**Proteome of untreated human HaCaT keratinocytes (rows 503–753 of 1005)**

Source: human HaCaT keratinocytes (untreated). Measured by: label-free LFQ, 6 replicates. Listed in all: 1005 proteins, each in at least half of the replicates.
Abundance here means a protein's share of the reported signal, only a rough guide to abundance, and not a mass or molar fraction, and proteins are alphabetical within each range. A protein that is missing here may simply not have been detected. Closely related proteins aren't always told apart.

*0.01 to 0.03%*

| Gene | Accession | Protein |
| --- | --- | --- |
| ACAT1 | P24752 | Acetyl-CoA acetyltransferase, mitochondrial |
| ACTR3 | P61158 | Actin-related protein 3 |
| AHNAK2 | Q8IVF2 | Protein AHNAK2 |
| AIMP1 | Q12904 | Aminoacyl tRNA synthase complex-interacting multifunctional protein 1 |
| AKR1A1 | P14550 | Aldo-keto reductase family 1 member A1 |
| ALDOC | P09972 | Fructose-bisphosphate aldolase C |
| ALPP/ALPG | P05187 | Alkaline phosphatase, placental type |
| ANXA3 | P12429 | Annexin A3 |
| ANXA7 | P20073 | Annexin A7 |
| API5 | Q9BZZ5 | Apoptosis inhibitor 5 |
| APRT | P07741 | Adenine phosphoribosyltransferase |
| ARPC3 | O15145 | Actin-related protein 2/3 complex subunit 3 |
| ARPC4 | P59998 | Actin-related protein 2/3 complex subunit 4 |
| ATOX1 | O00244 | Copper transport protein ATOX1 |
| ATP5PD | O75947 | ATP synthase peripheral stalk subunit d, mitochondrial |
| ATP5PF | P18859 | ATP synthase peripheral stalk subunit F6, mitochondrial |
| BCAP31 | P51572 | B-cell receptor-associated protein 31 |
| BOLA2 | Q9H3K6 | BolA-like protein 2 |
| CAPRIN1 | Q14444 | Caprin-1 |
| CAST | P20810 | Calpastatin |
| CAT | P04040 | Catalase |
| CD59 | P13987 | CD59 glycoprotein |
| CDH1 | P12830 | Cadherin-1 |
| CMPK1 | P30085 | UMP-CMP kinase |
| CNBP | P62633 | CCHC-type zinc finger nucleic acid binding protein |
| CNDP2 | Q96KP4 | Cytosolic non-specific dipeptidase |
| COPA | P53621 | Coatomer subunit alpha |
| CORO1B | Q9BR76 | Coronin-1B |
| CORO1C | Q9ULV4 | Coronin-1C |
| COX5B | P10606 | Cytochrome c oxidase subunit 5B, mitochondrial |
| COX6B1 | P14854 | Cytochrome c oxidase subunit 6B1 |
| CPNE3 | O75131 | Copine-3 |
| CS | O75390 | Citrate synthase, mitochondrial |
| CYB5B | O43169 | Cytochrome b5 type B |
| CYCS | P99999 | Cytochrome c |
| DARS1 | P14868 | Aspartate--tRNA ligase, cytoplasmic |
| DAZAP1 | Q96EP5 | DAZ-associated protein 1 |
| DDB1 | Q16531 | DNA damage-binding protein 1 |
| DDX5 | P17844 | Probable ATP-dependent RNA helicase DDX5 |
| DLST | P36957 | Dihydrolipoyllysine-residue succinyltransferase component of 2-oxoglutarate dehydrogenase complex, mitochondrial |
| DPY30 | Q9C005 | Protein dpy-30 homolog |
| DSG2 | Q14126 | Desmoglein-2 |
| EFHD2 | Q96C19 | EF-hand domain-containing protein D2 |
| EGFR | P00533 | Epidermal growth factor receptor |
| EHD1 | Q9H4M9 | EH domain-containing protein 1 |
| EIF2S1 | P05198 | Eukaryotic translation initiation factor 2 subunit 1 |
| EIF2S3/EIF2S3B | P41091 | Eukaryotic translation initiation factor 2 subunit 3 |
| EIF3C/EIF3CL | Q99613 | Eukaryotic translation initiation factor 3 subunit C |
| EIF3D | O15371 | Eukaryotic translation initiation factor 3 subunit D |
| EIF3H | O15372 | Eukaryotic translation initiation factor 3 subunit H |
| EIF3J | O75822 | Eukaryotic translation initiation factor 3 subunit J |
| EIF4G1 | Q04637 | Eukaryotic translation initiation factor 4 gamma 1 |
| ELAVL1 | Q15717 | ELAV-like protein 1 |
| ERP29 | P30040 | Endoplasmic reticulum resident protein 29 |
| EWSR1 | Q01844 | RNA-binding protein EWS |
| FARSB | Q9NSD9 | Phenylalanine--tRNA ligase beta subunit |
| FEN1 | P39748 | Flap endonuclease 1 |
| GGCT | O75223 | Gamma-glutamylcyclotransferase |
| GNB1 | P62873 | Guanine nucleotide-binding protein G(I)/G(S)/G(T) subunit beta-1 |
| GNB2 | P62879 | Guanine nucleotide-binding protein G(I)/G(S)/G(T) subunit beta-2 |
| GSN | P06396 | Gelsolin |
| GSPT1/GSPT2 | P15170 | Eukaryotic peptide chain release factor GTP-binding subunit ERF3A |
| HMGB2 | P26583 | High mobility group protein B2 |
| HNRNPH2 | P55795 | Heterogeneous nuclear ribonucleoprotein H2 |
| HNRNPH3 | P31942 | Heterogeneous nuclear ribonucleoprotein H3 |
| HSP90AB2P | Q58FF8 | Putative heat shock protein HSP 90-beta 2 |
| IDH3A | P50213 | Isocitrate dehydrogenase [NAD] subunit alpha, mitochondrial |
| ILF2 | Q12905 | Interleukin enhancer-binding factor 2 |
| IMMT | Q16891 | MICOS complex subunit MIC60 |
| IMPDH2 | P12268 | Inosine-5'-monophosphate dehydrogenase 2 |
| IPO4 | Q8TEX9 | Importin-4 |
| IVL | P07476 | Involucrin |
| JPT1 | Q9UK76 | Jupiter microtubule associated homolog 1 |
| KARS1 | Q15046 | Lysine--tRNA ligase |
| KIF5B | P33176 | Kinesin-1 heavy chain |
| LAD1 | O00515 | Ladinin-1 |
| LAMC2 | Q13753 | Laminin subunit gamma-2 |
| LAMP1 | P11279 | Lysosome-associated membrane glycoprotein 1 |
| LRPPRC | P42704 | Leucine-rich PPR motif-containing protein, mitochondrial |
| MCM3 | P25205 | DNA replication licensing factor MCM3 |
| MCM7 | P33993 | DNA replication licensing factor MCM7 |
| MRPL12 | P52815 | Large ribosomal subunit protein bL12m |
| MT2A/MT1G | P02795 | Metallothionein-2 |
| MTPN | P58546 | Myotrophin |
| MVP | Q14764 | Major vault protein |
| NOLC1 | Q14978 | Nucleolar and coiled-body phosphoprotein 1 |
| NQO1 | P15559 | NAD(P)H dehydrogenase [quinone] 1 |
| NSFL1C | Q9UNZ2 | NSFL1 cofactor p47 |
| OAT | P04181 | Ornithine aminotransferase, mitochondrial |
| OSTF1 | Q92882 | Osteoclast-stimulating factor 1 |
| OTUB1 | Q96FW1 | Ubiquitin thioesterase OTUB1 |
| PABPC4 | Q13310 | Polyadenylate-binding protein 4 |
| PDCD4 | Q53EL6 | Programmed cell death protein 4 |
| PRDX3 | P30048 | Thioredoxin-dependent peroxide reductase, mitochondrial |
| PRPF19 | Q9UMS4 | Pre-mRNA-processing factor 19 |
| PSMB6 | P28072 | Proteasome subunit beta type-6 |
| PSMD4 | P55036 | 26S proteasome non-ATPase regulatory subunit 4 |
| PSMD7 | P51665 | 26S proteasome non-ATPase regulatory subunit 7 |
| PYGL | P06737 | Glycogen phosphorylase, liver form |
| RAC1/RAC3/RAC2 | P63000 | Ras-related C3 botulinum toxin substrate 1 |
| RARS1 | P54136 | Arginine--tRNA ligase, cytoplasmic |
| RBM3 | P98179 | RNA-binding protein 3 |
| RCC2 | Q9P258 | Protein RCC2 |
| RPL29 | P47914 | Large ribosomal subunit protein eL29 |
| RUVBL2 | Q9Y230 | RuvB-like 2 |
| SARS1 | P49591 | Serine--tRNA ligase, cytoplasmic |
| SCP2 | P22307 | Sterol carrier protein 2 |
| SEPTIN2 | Q15019 | Septin-2 |
| SEPTIN7 | Q16181 | Septin-7 |
| SF1 | Q15637 | Splicing factor 1 |
| SF3B2 | Q13435 | Splicing factor 3B subunit 2 |
| SLC25A3 | Q00325 | Solute carrier family 25 member 3 |
| SLIRP | Q9GZT3 | SRA stem-loop-interacting RNA-binding protein, mitochondrial |
| SNCG | O76070 | Gamma-synuclein |
| SNRNP70 | P08621 | U1 small nuclear ribonucleoprotein 70 kDa |
| SNRPC | P09234 | U1 small nuclear ribonucleoprotein C |
| SNRPG/SNRPGP15 | P62308 | Small nuclear ribonucleoprotein G |
| SORD | Q00796 | Sorbitol dehydrogenase |
| SQOR | Q9Y6N5 | Sulfide:quinone oxidoreductase, mitochondrial |
| SSBP1 | Q04837 | Single-stranded DNA-binding protein, mitochondrial |
| SSRP1 | Q08945 | FACT complex subunit SSRP1 |
| SUB1 | P53999 | Activated RNA polymerase II transcriptional coactivator p15 |
| SUPT16H | Q9Y5B9 | FACT complex subunit SPT16 |
| TARS1 | P26639 | Threonine--tRNA ligase 1, cytoplasmic |
| TCEA1 | P23193 | Transcription elongation factor A protein 1 |
| TCOF1 | Q13428 | Treacle protein |
| THRAP3 | Q9Y2W1 | Thyroid hormone receptor-associated protein 3 |
| TMPO | P42166 | Lamina-associated polypeptide 2, isoform alpha |
| TNKS1BP1 | Q9C0C2 | 182 kDa tankyrase-1-binding protein |
| TOMM70 | O94826 | Mitochondrial import receptor subunit TOM70 |
| TPR | P12270 | Nucleoprotein TPR |
| TUBB3 | Q13509 | Tubulin beta-3 chain |
| TXNDC5 | Q8NBS9 | Thioredoxin domain-containing protein 5 |
| UQCRH | P07919 | Cytochrome b-c1 complex subunit 6, mitochondrial |
| USP5 | P45974 | Ubiquitin carboxyl-terminal hydrolase 5 |
| VBP1 | P61758 | Prefoldin subunit 3 |
| WDR1 | O75083 | WD repeat-containing protein 1 |
| XPO1 | O14980 | Exportin-1 |

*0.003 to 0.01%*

| Gene | Accession | Protein |
| --- | --- | --- |
| ABRACL | Q9P1F3 | Costars family protein ABRACL |
| ACO2 | Q99798 | Aconitate hydratase, mitochondrial |
| ACOT7 | O00154 | Cytosolic acyl coenzyme A thioester hydrolase |
| ADSS2 | P30520 | Adenylosuccinate synthetase isozyme 2 |
| AGR2 | O95994 | Anterior gradient protein 2 homolog |
| AIFM1 | O95831 | Apoptosis-inducing factor 1, mitochondrial |
| ANP32E | Q9BTT0 | Acidic leucine-rich nuclear phosphoprotein 32 family member E |
| APMAP | Q9HDC9 | Adipocyte plasma membrane-associated protein |
| ARCN1 | P48444 | Coatomer subunit delta |
| ARPC1B | O15143 | Actin-related protein 2/3 complex subunit 1B |
| ATP1B3 | P54709 | Sodium/potassium-transporting ATPase subunit beta-3 |
| ATP5F1C | P36542 | ATP synthase F(1) complex subunit gamma, mitochondrial |
| BCLAF1 | Q9NYF8 | Bcl-2-associated transcription factor 1 |
| BLVRB | P30043 | Flavin reductase (NADPH) |
| BSG | P35613 | Basigin |
| BZW2 | Q9Y6E2 | eIF5-mimic protein 1 |
| CAND1 | Q86VP6 | Cullin-associated NEDD8-dissociated protein 1 |
| CAPN1 | P07384 | Calpain-1 catalytic subunit |
| CBR3 | O75828 | Carbonyl reductase [NADPH] 3 |
| CDK1 | P06493 | Cyclin-dependent kinase 1 |
| CIRBP | Q14011 | Cold-inducible RNA-binding protein |
| CNN3 | Q15417 | Calponin-3 |
| CNPY2 | Q9Y2B0 | Protein canopy homolog 2 |
| COX6C | P09669 | Cytochrome c oxidase subunit 6C |
| COX7A2 | P14406 | Cytochrome c oxidase subunit 7A2, mitochondrial |
| CPSF6 | Q16630 | Cleavage and polyadenylation specificity factor subunit 6 |
| CSTB | P04080 | Cystatin-B |
| DDOST | P39656 | Dolichyl-diphosphooligosaccharide--protein glycosyltransferase 48 kDa subunit |
| DDX21 | Q9NR30 | Nucleolar RNA helicase 2 |
| DIAPH1 | O60610 | Protein diaphanous homolog 1 |
| DNAJA2 | O60884 | DnaJ homolog subfamily A member 2 |
| DYNLL1 | P63167 | Dynein light chain 1, cytoplasmic |
| EIF1 | P41567 | Eukaryotic translation initiation factor 1 |
| EIF3I | Q13347 | Eukaryotic translation initiation factor 3 subunit I |
| EIF6 | P56537 | Eukaryotic translation initiation factor 6 |
| FDPS | P14324 | Farnesyl pyrophosphate synthase |
| FUBP3 | Q96I24 | Far upstream element-binding protein 3 |
| GART | P22102 | Trifunctional purine biosynthetic protein adenosine-3 |
| GLS | O94925 | Glutaminase kidney isoform, mitochondrial |
| GMPS | P49915 | GMP synthase [glutamine-hydrolyzing] |
| GRPEL1 | Q9HAV7 | GrpE protein homolog 1, mitochondrial |
| GSTO1 | P78417 | Glutathione S-transferase omega-1 |
| H1-1 | Q02539 | Histone H1.1 |
| HADH | Q16836 | Hydroxyacyl-coenzyme A dehydrogenase, mitochondrial |
| HK1 | P19367 | Hexokinase-1 |
| HPRT1 | P00492 | Hypoxanthine-guanine phosphoribosyltransferase |
| HSD17B4 | P51659 | Peroxisomal multifunctional enzyme type 2 |
| HSPA2 | P54652 | Heat shock-related 70 kDa protein 2 |
| IRF6 | O14896 | Interferon regulatory factor 6 |
| KTN1 | Q86UP2 | Kinectin |
| LAMA3 | Q16787 | Laminin subunit alpha-3 |
| LTA4H | P09960 | Leukotriene A-4 hydrolase |
| MAP4 | P27816 | Microtubule-associated protein 4 |
| MAPK1 | P28482 | Mitogen-activated protein kinase 1 |
| MBNL1 | Q9NR56 | Muscleblind-like protein 1 |
| MCM2 | P49736 | DNA replication licensing factor MCM2 |
| MCM4 | P33991 | DNA replication licensing factor MCM4 |
| MIX23 | Q4VC31 | Protein MIX23 |
| MT-CO2 | P00403 | Cytochrome c oxidase subunit 2 |
| MYO1B | O43795 | Unconventional myosin-Ib |
| NDUFA5 | Q16718 | NADH dehydrogenase [ubiquinone] 1 alpha subcomplex subunit 5 |
| NIBAN2 | Q96TA1 | Protein Niban 2 |
| NOP58 | Q9Y2X3 | Nucleolar protein 58 |
| NPC2 | P61916 | NPC intracellular cholesterol transporter 2 |
| NPM3 | O75607 | Nucleoplasmin-3 |
| NUDT5 | Q9UKK9 | ADP-sugar pyrophosphatase |
| NUTF2 | P61970 | Nuclear transport factor 2 |
| PABPN1 | Q86U42 | Polyadenylate-binding protein 2 |
| PDCD6IP | Q8WUM4 | Programmed cell death 6-interacting protein |
| PFDN2 | Q9UHV9 | Prefoldin subunit 2 |
| PFDN6 | O15212 | Prefoldin subunit 6 |
| PGLS | O95336 | 6-phosphogluconolactonase |
| PIR | O00625 | Pirin |
| PML | P29590 | Protein PML |
| PPIF | P30405 | Peptidyl-prolyl cis-trans isomerase F, mitochondrial |
| PPP1CA/PPP1CC | P62136 | Serine/threonine-protein phosphatase PP1-alpha catalytic subunit |
| PSMD2 | Q13200 | 26S proteasome non-ATPase regulatory subunit 2 |
| RAB10 | P61026 | Ras-related protein Rab-10 |
| RAB11A/RAB11B | P62491 | Ras-related protein Rab-11A |
| RANGAP1 | P46060 | Ran GTPase-activating protein 1 |
| RAP1B/RAP1BL/RAP1A | P61224 | Ras-related protein Rap-1b |
| RBBP7 | Q16576 | Histone-binding protein RBBP7 |
| RBM39 | Q14498 | RNA-binding protein 39 |
| RCC1 | P18754 | Regulator of chromosome condensation |
| RNPEP | Q9H4A4 | Aminopeptidase B |
| RPA3 | P35244 | Replication protein A 14 kDa subunit |
| RRBP1 | Q9P2E9 | Ribosome-binding protein 1 |
| SARNP | P82979 | SAP domain-containing ribonucleoprotein |
| SEPTIN9 | Q9UHD8 | Septin-9 |
| SF3A1 | Q15459 | Splicing factor 3A subunit 1 |
| SLC25A6 | P12236 | ADP/ATP translocase 3 |
| SMC2 | O95347 | Structural maintenance of chromosomes protein 2 |
| SNRNP200 | O75643 | U5 small nuclear ribonucleoprotein 200 kDa helicase |
| SNRPA1 | P09661 | U2 small nuclear ribonucleoprotein A' |
| SOD2 | P04179 | Superoxide dismutase [Mn], mitochondrial |
| SRSF10 | O75494 | Serine/arginine-rich splicing factor 10 |
| STRAP | Q9Y3F4 | Serine-threonine kinase receptor-associated protein |
| SUCLG1 | P53597 | Succinate--CoA ligase [ADP/GDP-forming] subunit alpha, mitochondrial |
| SUGT1 | Q9Y2Z0 | Protein SGT1 homolog |
| TARDBP | Q13148 | TAR DNA-binding protein 43 |
| TAX1BP3 | O14907 | Tax1-binding protein 3 |
| TECR | Q9NZ01 | Very-long-chain enoyl-CoA reductase |
| TFAM | Q00059 | Transcription factor A, mitochondrial |
| TJP2 | Q9UDY2 | Tight junction protein 2 |
| TMOD3 | Q9NYL9 | Tropomodulin-3 |
| TPM2 | P07951 | Tropomyosin beta chain |
| TRIM25 | Q14258 | E3 ubiquitin/ISG15 ligase TRIM25 |
| U2AF2 | P26368 | Splicing factor U2AF 65 kDa subunit |
| UBE2V1 | Q13404 | Ubiquitin-conjugating enzyme E2 variant 1 |
| UBXN1 | Q04323 | UBX domain-containing protein 1 |
| UCHL3 | P15374 | Ubiquitin carboxyl-terminal hydrolase isozyme L3 |
| VAPB | O95292 | Vesicle-associated membrane protein-associated protein B/C |
| VPS4B | O75351 | Vacuolar protein sorting-associated protein 4B |